SHOC2 Leucine-rich repeat protein SHOC-2, Sus scrofa [A0A287B795]

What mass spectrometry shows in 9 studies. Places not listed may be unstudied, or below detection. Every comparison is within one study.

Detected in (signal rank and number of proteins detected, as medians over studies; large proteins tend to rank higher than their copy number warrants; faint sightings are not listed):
• pituitary gland | rank 2100 of 6400 (1 study)
• lung | rank 3200 of 6100 (1 study)
• lung | rank 3100 of 4600 (1 study)
• liver | rank 3600 of 5600 (1 study)
• caudate nucleus | rank 3500 of 5100 (1 study)
• anterior pituitary cells | rank 4000 of 6400 (1 study)
• pancreatic ductal organoids | rank 4700 of 8300 (1 study)
• pancreas | rank 4500 of 6900 (1 study)

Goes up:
• 6 months vs 0 months old, large-body Lijiang pigs [longissimus dorsi muscle of large-body Lijiang pigs]: 1.6-fold (n=3)
• 6 months vs 0 months old, small-body Lijiang pigs [longissimus dorsi muscle of small-body Lijiang pigs]: 3.1-fold (n=3)